**Homo sapiens DKFZp586F0420 Mitogen-activated protein kinase kinase kinase 7**

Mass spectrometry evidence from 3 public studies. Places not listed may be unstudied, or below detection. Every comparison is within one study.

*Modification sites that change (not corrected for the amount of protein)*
- S70 phosphorylation (Q9UG54): SCF (8 min) vs untreated — human skin-derived mast cells cultured from skin — 2.8x higher (n=3)
- S70 phosphorylation (Q9UG54): SCF (30 min) vs untreated — human skin-derived mast cells cultured from skin — 3x higher (n=3)
- S70 phosphorylation (Q9UG54): SCF (8 min) vs untreated — human skin-derived mast cells cultured from foreskin tissue — 2.8x higher (n=3)
- S70 phosphorylation (Q9UG54): SCF (30 min) vs untreated — human skin-derived mast cells cultured from foreskin tissue — 3x higher (n=3)
- S93 phosphorylation (Q9UG54): kinase-dead DYRK1A(K188R)-SFB vs wild-type DYRK1A-SFB overexpression — human RPE-1 retinal pigment epithelial cells — 1.4x higher (n=4)
- S93 phosphorylation (Q9UG54): SP600125 (10 µM, 48 h) vs DMSO — human U2OS cells — 3.6x higher (n=3)